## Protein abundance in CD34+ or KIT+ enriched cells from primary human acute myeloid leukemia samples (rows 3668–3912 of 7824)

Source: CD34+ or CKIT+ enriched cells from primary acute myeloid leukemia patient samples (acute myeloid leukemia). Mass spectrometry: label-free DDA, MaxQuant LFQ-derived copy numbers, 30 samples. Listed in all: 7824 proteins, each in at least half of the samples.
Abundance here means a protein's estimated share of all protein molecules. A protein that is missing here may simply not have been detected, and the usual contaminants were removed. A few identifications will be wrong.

FAM76B, Protein FAM76B — 1.2 ppm
QPRT, Nicotinate-nucleotide pyrophosphorylase [carboxylating] — 1.2 ppm, seen in 26 of 30
SLC25A22, Mitochondrial glutamate carrier 1 — 1.2 ppm, seen in 29 of 30
TAF10, Transcription initiation factor TFIID subunit 10 — 1.2 ppm
DOK1, Docking protein 1 — 1.2 ppm
YTHDC1, YTH domain-containing protein 1 — 1.2 ppm, seen in 29 of 30
SCO2, Protein SCO2 homolog, mitochondrial — 1.2 ppm
C2orf49, Ashwin — 1.2 ppm
ZNF593, Zinc finger protein 593 — 1.2 ppm
STX3, Syntaxin-3 — 1.2 ppm, seen in 28 of 30
ITGA5, Integrin alpha-5 — 1.2 ppm
SFXN2, Sideroflexin-2 — 1.2 ppm
SQSTM1, Sequestosome-1 — 1.2 ppm
FAM32A, Protein FAM32A — 1.2 ppm, seen in 29 of 30
MRPS30, Large ribosomal subunit protein mL65 — 1.2 ppm
QPCTL, Glutaminyl-peptide cyclotransferase-like protein — 1.2 ppm
CAAP1, Caspase activity and apoptosis inhibitor 1 — 1.2 ppm
HMG20A, High mobility group protein 20A — 1.2 ppm
TSR2, Pre-rRNA-processing protein TSR2 homolog — 1.2 ppm
AGO1, Protein argonaute-1 — 1.2 ppm
NSUN5, 28S rRNA (cytosine-C(5))-methyltransferase — 1.2 ppm
IGHG2, Immunoglobulin heavy constant gamma 2 — 1.2 ppm
STRN4, Striatin-4 — 1.2 ppm
SLC30A7, Zinc transporter 7 — 1.2 ppm
SLC27A4, Long-chain fatty acid transport protein 4 — 1.2 ppm
RIPK1, Receptor-interacting serine/threonine-protein kinase 1 — 1.2 ppm
SERPINB10, Serpin B10 — 1.2 ppm, seen in 18 of 30
RNF7, RING-box protein 2 — 1.2 ppm, seen in 29 of 30
USP9X, Ubiquitin carboxyl-terminal hydrolase 9X — 1.2 ppm
EXOC1, Exocyst complex component 1 — 1.2 ppm
PIK3C3, Phosphatidylinositol 3-kinase catalytic subunit type 3 — 1.2 ppm
EXOC6, Exocyst complex component 6 — 1.2 ppm
BRD7, Bromodomain-containing protein 7 — 1.2 ppm
GTF2A1, Transcription initiation factor IIA subunit 1 — 1.2 ppm
ASCC1, Activating signal cointegrator 1 complex subunit 1 — 1.2 ppm, seen in 29 of 30
SFXN4, Sideroflexin-4 — 1.2 ppm
NTMT1, N-terminal Xaa-Pro-Lys N-methyltransferase 1 — 1.2 ppm
MAP1A, Microtubule-associated protein 1A — 1.2 ppm, seen in 28 of 30
SLC25A46, Mitochondrial outer membrane protein SLC25A46 — 1.2 ppm
NUDT4B/NUDT4, Diphosphoinositol polyphosphate phosphohydrolase NUDT4B — 1.2 ppm
SCYL2, SCY1-like protein 2 — 1.2 ppm
GGA3, ADP-ribosylation factor-binding protein GGA3 — 1.2 ppm
TTC4, Tetratricopeptide repeat protein 4 — 1.2 ppm, seen in 29 of 30
DYNC1LI2, Cytoplasmic dynein 1 light intermediate chain 2 — 1.2 ppm
PRIM2, DNA primase large subunit — 1.2 ppm
RBMX2, RNA-binding motif protein, X-linked 2 — 1.2 ppm
LCMT1, Leucine carboxyl methyltransferase 1 — 1.2 ppm
HSF1, Heat shock factor protein 1 — 1.2 ppm
TYMS, Thymidylate synthase — 1.2 ppm, seen in 29 of 30
HECTD3, E3 ubiquitin-protein ligase HECTD3 — 1.2 ppm
REL, Proto-oncogene c-Rel — 1.2 ppm
POLG2, DNA polymerase subunit gamma-2 — 1.2 ppm
ATG5, Autophagy protein 5 — 1.2 ppm
PIPSL, Putative PIP5K1A and PSMD4-like protein — 1.2 ppm
STAU2, Double-stranded RNA-binding protein Staufen homolog 2 — 1.2 ppm
STX16, Syntaxin-16 — 1.2 ppm
UBE2O, (E3-independent) E2 ubiquitin-conjugating enzyme — 1.2 ppm
HOXA10, Homeobox protein Hox-A10 — 1.2 ppm, seen in 26 of 30
MED6, Mediator of RNA polymerase II transcription subunit 6 — 1.2 ppm, seen in 29 of 30
ERO1B, ERO1-like protein beta — 1.2 ppm
BRMS1, Breast cancer metastasis-suppressor 1 — 1.2 ppm
EIPR1, EARP and GARP complex-interacting protein 1 — 1.2 ppm
TBC1D24, TBC1 domain family member 24 — 1.2 ppm
CARM1, Histone-arginine methyltransferase CARM1 — 1.2 ppm
USE1, Vesicle transport protein USE1 — 1.2 ppm
MED23, Mediator of RNA polymerase II transcription subunit 23 — 1.2 ppm
VPS72, Vacuolar protein sorting-associated protein 72 homolog — 1.2 ppm
KAT7, Histone acetyltransferase KAT7 — 1.2 ppm
NME6, Nucleoside diphosphate kinase 6 — 1.2 ppm, seen in 29 of 30
ATG4B, Cysteine protease ATG4B — 1.2 ppm
PRPF39, Pre-mRNA-processing factor 39 — 1.2 ppm
CAMK1D, Calcium/calmodulin-dependent protein kinase type 1D — 1.2 ppm, seen in 28 of 30
TM7SF3, Transmembrane 7 superfamily member 3 — 1.2 ppm
RPUSD2, Pseudouridylate synthase RPUSD2 — 1.2 ppm
GPATCH11, G patch domain-containing protein 11 — 1.2 ppm
MRPL30, Large ribosomal subunit protein uL30m — 1.2 ppm
STK39, STE20/SPS1-related proline-alanine-rich protein kinase — 1.2 ppm
NOP14, Nucleolar protein 14 — 1.2 ppm
SEC24B, Protein transport protein Sec24B — 1.2 ppm
RPRD2, Regulation of nuclear pre-mRNA domain-containing protein 2 — 1.2 ppm
QRICH1, Transcriptional regulator QRICH1 — 1.2 ppm
ATP1B1, Sodium/potassium-transporting ATPase subunit beta-1 — 1.2 ppm, seen in 29 of 30
PLSCR1, Phospholipid scramblase 1 — 1.2 ppm
ZNF346, Zinc finger protein 346 — 1.2 ppm
NOL6, Nucleolar protein 6 — 1.2 ppm
UPF2, Regulator of nonsense transcripts 2 — 1.2 ppm
NCAPH, Condensin complex subunit 2 — 1.2 ppm
GDAP1, Ganglioside-induced differentiation-associated protein 1 — 1.2 ppm, seen in 29 of 30
ABCB6, ATP-binding cassette sub-family B member 6 — 1.2 ppm, seen in 25 of 30
USP11, Ubiquitin carboxyl-terminal hydrolase 11 — 1.2 ppm
CNST, Consortin — 1.2 ppm
UNG, Uracil-DNA glycosylase — 1.2 ppm, seen in 26 of 30
TTC5, Tetratricopeptide repeat protein 5 — 1.2 ppm
DBN1, Drebrin — 1.2 ppm, seen in 27 of 30
SIRT3, NAD-dependent protein deacetylase sirtuin-3, mitochondrial — 1.2 ppm
TTC9C, Tetratricopeptide repeat protein 9C — 1.2 ppm
CRYGD, Gamma-crystallin D — 1.2 ppm, seen in 20 of 30
KBTBD11, Kelch repeat and BTB domain-containing protein 11 — 1.2 ppm, seen in 27 of 30
PACS1, Phosphofurin acidic cluster sorting protein 1 — 1.2 ppm
RAP1GAP2, Rap1 GTPase-activating protein 2 — 1.2 ppm
SDE2, Splicing regulator SDE2 — 1.2 ppm
PRKAB1, 5'-AMP-activated protein kinase subunit beta-1 — 1.2 ppm
CEPT1, Choline/ethanolaminephosphotransferase 1 — 1.2 ppm
FDX1, Adrenodoxin, mitochondrial — 1.2 ppm, seen in 29 of 30
INTS9, Integrator complex subunit 9 — 1.2 ppm
LIMD1, LIM domain-containing protein 1 — 1.2 ppm
STRIP1, Striatin-interacting protein 1 — 1.2 ppm
MRM3, rRNA methyltransferase 3, mitochondrial — 1.2 ppm
CHCHD5, Coiled-coil-helix-coiled-coil-helix domain-containing protein 5 — 1.2 ppm
MTURN, Maturin — 1.2 ppm, seen in 23 of 30
P2RX4, P2X purinoceptor 4 — 1.2 ppm
PTEN, Phosphatidylinositol 3,4,5-trisphosphate 3-phosphatase and dual-specificity protein phosphatase PTEN — 1.1 ppm, seen in 29 of 30
GBF1, Golgi-specific brefeldin A-resistance guanine nucleotide exchange factor 1 — 1.1 ppm
TOR1B, Torsin-1B — 1.1 ppm
RUNX2, Runt-related transcription factor 2 — 1.1 ppm
TCIRG1, V-type proton ATPase 116 kDa subunit a 3 — 1.1 ppm
PELO, Protein pelota homolog — 1.1 ppm
CAMK2G, Calcium/calmodulin-dependent protein kinase type II subunit gamma — 1.1 ppm
WDR11, WD repeat-containing protein 11 — 1.1 ppm
NFATC2IP, NFATC2-interacting protein — 1.1 ppm
CASP10, Caspase-10 — 1.1 ppm
SLC4A1AP, Kanadaptin — 1.1 ppm
CLP1, Polyribonucleotide 5'-hydroxyl-kinase Clp1 — 1.1 ppm
RNGTT, mRNA-capping enzyme — 1.1 ppm
AGPAT2, 1-acyl-sn-glycerol-3-phosphate acyltransferase beta — 1.1 ppm
SSBP2, Single-stranded DNA-binding protein 2 — 1.1 ppm
ATE1, Arginyl-tRNA--protein transferase 1 — 1.1 ppm
MARCKS, Myristoylated alanine-rich C-kinase substrate — 1.1 ppm, seen in 22 of 30
TPM1, Tropomyosin alpha-1 chain — 1.1 ppm, seen in 25 of 30
ACOT8, Acyl-coenzyme A thioesterase 8 — 1.1 ppm
DPP9, Dipeptidyl peptidase 9 — 1.1 ppm
MIA3, Transport and Golgi organization protein 1 homolog — 1.1 ppm
TRIP4, Activating signal cointegrator 1 — 1.1 ppm
GTF2H4, General transcription factor IIH subunit 4 — 1.1 ppm
GTF3C1, General transcription factor 3C polypeptide 1 — 1.1 ppm
DYNLT3, Dynein light chain Tctex-type 3 — 1.1 ppm, seen in 29 of 30
PCLAF, PCNA-associated factor — 1.1 ppm, seen in 25 of 30
TOR1AIP2, Torsin-1A-interacting protein 2 — 1.1 ppm
ALG10, Dol-P-Glc:Glc(2)Man(9)GlcNAc(2)-PP-Dol alpha-1,2-glucosyltransferase — 1.1 ppm
NAT1, Arylamine N-acetyltransferase 1 — 1.1 ppm
SLX9, Ribosome biogenesis protein SLX9 homolog — 1.1 ppm, seen in 29 of 30
RNF170, E3 ubiquitin-protein ligase RNF170 — 1.1 ppm
RRAGB, Ras-related GTP-binding protein B — 1.1 ppm
RSF1, Remodeling and spacing factor 1 — 1.1 ppm
MAP7D1, MAP7 domain-containing protein 1 — 1.1 ppm
TNS3, Tensin-3 — 1.1 ppm
RAMAC, RNA guanine-N7 methyltransferase activating subunit — 1.1 ppm, seen in 29 of 30
WARS2, Tryptophan--tRNA ligase, mitochondrial — 1.1 ppm
VNN1, Pantetheinase — 1.1 ppm, seen in 22 of 30
TUBA1C, Tubulin alpha-1C chain — 1.1 ppm
GSK3A, Glycogen synthase kinase-3 alpha — 1.1 ppm
COX15, Heme A synthase COX15 — 1.1 ppm
WAC, WW domain-containing adapter protein with coiled-coil — 1.1 ppm
RRM2, Ribonucleoside-diphosphate reductase subunit M2 — 1.1 ppm, seen in 28 of 30
KRAS, GTPase KRas — 1.1 ppm
TDP2, Tyrosyl-DNA phosphodiesterase 2 — 1.1 ppm
CYB5R4, Cytochrome b5 reductase 4 — 1.1 ppm
NRGN, Neurogranin — 1.1 ppm, seen in 19 of 30
ACAD8, Isobutyryl-CoA dehydrogenase, mitochondrial — 1.1 ppm
SURF1, Surfeit locus protein 1 — 1.1 ppm
HIF1AN, Hypoxia-inducible factor 1-alpha inhibitor — 1.1 ppm
TESC, Calcineurin B homologous protein 3 — 1.1 ppm, seen in 23 of 30
ORC4, Origin recognition complex subunit 4 — 1.1 ppm
CCNH, Cyclin-H — 1.1 ppm
RBMS1, RNA-binding motif, single-stranded-interacting protein 1 — 1.1 ppm
DYRK1A, Dual specificity tyrosine-phosphorylation-regulated kinase 1A — 1.1 ppm
BCL10, B-cell lymphoma/leukemia 10 — 1.1 ppm
MARK2, Serine/threonine-protein kinase MARK2 — 1.1 ppm
C17orf75, Protein Njmu-R1 — 1.1 ppm
MIF4GD, MIF4G domain-containing protein — 1.1 ppm
NCAPG, Condensin complex subunit 3 — 1.1 ppm
SRPK2, SRSF protein kinase 2 — 1.1 ppm
RNF181, E3 ubiquitin-protein ligase RNF181 — 1.1 ppm
MNAT1, CDK-activating kinase assembly factor MAT1 — 1.1 ppm
HEATR3, HEAT repeat-containing protein 3 — 1.1 ppm
SCFD2, Sec1 family domain-containing protein 2 — 1.1 ppm
OXR1, Oxidation resistance protein 1 — 1.1 ppm
GTF3C2, General transcription factor 3C polypeptide 2 — 1.1 ppm
CTDSPL2, CTD small phosphatase-like protein 2 — 1.1 ppm
ORC3, Origin recognition complex subunit 3 — 1.1 ppm
PIP4P1, Type 1 phosphatidylinositol 4,5-bisphosphate 4-phosphatase — 1.1 ppm
SLC2A1, Solute carrier family 2, facilitated glucose transporter member 1 — 1.1 ppm
RBCK1, RanBP-type and C3HC4-type zinc finger-containing protein 1 — 1.1 ppm
VPS39, Vam6/Vps39-like protein — 1.1 ppm
GOSR2, Golgi SNAP receptor complex member 2 — 1.1 ppm
CHRAC1, Chromatin accessibility complex protein 1 — 1.1 ppm, seen in 29 of 30
RIGI, Antiviral innate immune response receptor RIG-I — 1.1 ppm
PHKG2, Phosphorylase b kinase gamma catalytic chain, liver/testis isoform — 1.1 ppm
CYTH1, Cytohesin-1 — 1.1 ppm
SLC2A3, Solute carrier family 2, facilitated glucose transporter member 3 — 1.1 ppm, seen in 29 of 30
CDC34, Ubiquitin-conjugating enzyme E2 R1 — 1.1 ppm
AVEN, Cell death regulator Aven — 1.1 ppm
UQCC1, Ubiquinol-cytochrome c reductase complex assembly factor 1 — 1.1 ppm
UTRN, Utrophin — 1.1 ppm
PIGU, GPI-anchor transamidase component PIGU — 1.1 ppm, seen in 28 of 30
ARFGEF1, Brefeldin A-inhibited guanine nucleotide-exchange protein 1 — 1.1 ppm
CASP7, Caspase-7 — 1.1 ppm
RRP15, RRP15-like protein — 1.1 ppm
GAMT, Guanidinoacetate N-methyltransferase — 1.1 ppm, seen in 27 of 30
SRBD1, S1 RNA-binding domain-containing protein 1 — 1.1 ppm
NR3C1, Glucocorticoid receptor — 1.1 ppm
PUDP, Pseudouridine-5'-phosphatase — 1.1 ppm
CIAO3, Cytosolic iron-sulfur assembly component 3 — 1.1 ppm
GOLGA2, Golgin subfamily A member 2 — 1.1 ppm
ARAF, Serine/threonine-protein kinase A-Raf — 1.1 ppm
URI1, Unconventional prefoldin RPB5 interactor 1 — 1.1 ppm, seen in 29 of 30
SMAD2, Mothers against decapentaplegic homolog 2 — 1.1 ppm
AHCTF1, Protein ELYS — 1.1 ppm
CEP41, Centrosomal protein of 41 kDa — 1.1 ppm
RPP40, Ribonuclease P protein subunit p40 — 1.1 ppm
USP9Y, Ubiquitin carboxyl-terminal hydrolase 9Y — 1.1 ppm
GIGYF2, GRB10-interacting GYF protein 2 — 1.1 ppm
ACP3, Prostatic acid phosphatase — 1.1 ppm, seen in 26 of 30
MED11, Mediator of RNA polymerase II transcription subunit 11 — 1.1 ppm
ARB2A, Cotranscriptional regulator ARB2A — 1.1 ppm
EHBP1L1, EH domain-binding protein 1-like protein 1 — 1.1 ppm
BRD8, Bromodomain-containing protein 8 — 1.1 ppm
NAXD, ATP-dependent (S)-NAD(P)H-hydrate dehydratase — 1.1 ppm, seen in 29 of 30
ITGA4, Integrin alpha-4 — 1.1 ppm
FMR1, Fragile X messenger ribonucleoprotein 1 — 1.1 ppm
IFI30, Gamma-interferon-inducible lysosomal thiol reductase — 1.1 ppm, seen in 21 of 30
ZFP91, E3 ubiquitin-protein ligase ZFP91 — 1.1 ppm
DNM3, Dynamin-3 — 1.1 ppm, seen in 28 of 30
POGZ, Pogo transposable element with ZNF domain — 1.1 ppm, seen in 29 of 30
GSTM3, Glutathione S-transferase Mu 3 — 1.1 ppm, seen in 28 of 30
RAB11FIP1, Rab11 family-interacting protein 1 — 1.1 ppm
YME1L1, ATP-dependent zinc metalloprotease YME1L1 — 1.1 ppm
GOLGA3, Golgin subfamily A member 3 — 1.1 ppm
TRABD, TraB domain-containing protein — 1.1 ppm
CLPTM1, Putative lipid scramblase CLPTM1 — 1.1 ppm
BAZ1A, Bromodomain adjacent to zinc finger domain protein 1A — 1.1 ppm
OS9, Protein OS-9 — 1.1 ppm
GNPAT, Dihydroxyacetone phosphate acyltransferase — 1.1 ppm
MTPAP, Poly(A) RNA polymerase, mitochondrial — 1 ppm
UHRF2, E3 ubiquitin-protein ligase UHRF2 — 1 ppm
SCML2, Sex comb on midleg-like protein 2 — 1 ppm
GRK6, G protein-coupled receptor kinase 6 — 1 ppm
PURB, Transcriptional regulator protein Pur-beta — 1 ppm
FOXRED1, FAD-dependent oxidoreductase domain-containing protein 1 — 1 ppm
SAAL1, Protein SAAL1 — 1 ppm
GTPBP10, GTP-binding protein 10 — 1 ppm
SEC24D, Protein transport protein Sec24D — 1 ppm
YTHDF2, YTH domain-containing family protein 2 — 1 ppm
GSKIP, GSK3B-interacting protein — 1 ppm
MT1G, Metallothionein-1G — 1 ppm, seen in 29 of 30